**LacCer 18:1;O2/18:1**

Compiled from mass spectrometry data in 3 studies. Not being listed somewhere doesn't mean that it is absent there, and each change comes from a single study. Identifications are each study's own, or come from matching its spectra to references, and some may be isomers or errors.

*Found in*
• blood plasma (Homo sapiens); 1 study
• liver (Mus musculus); 1 study
• liver tumor (Mus musculus); 1 study

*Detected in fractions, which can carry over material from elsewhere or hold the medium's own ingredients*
• corpus luteum, lipid droplets (Bos taurus); 1 study